Title: LOC732841, Mg-protoporphyrin IX chelatase, Zea mays [A0A804RFC1]

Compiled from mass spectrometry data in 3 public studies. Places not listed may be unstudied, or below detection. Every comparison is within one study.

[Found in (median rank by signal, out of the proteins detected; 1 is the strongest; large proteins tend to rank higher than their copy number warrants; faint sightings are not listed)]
* leaf; #480 of 1500 (3 studies, 130 to 1000)

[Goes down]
* low nitrogen (10% N) vs high nitrogen (100% N), in leaves of popcorn inbred line P2 (high nitrogen use efficiency) at V6 stage: 3.3-fold (n=3)
* low nitrogen (10% N) vs high nitrogen (100% N), in leaves of popcorn inbred line L80 (low nitrogen use efficiency) at V6 stage: 2.3-fold (n=3)
* PEG osmotic stress vs control in sensitive line, in leaves of popcorn maize seedlings of the osmotic-sensitive inbred line 1877-3: 4.9-fold (n=3)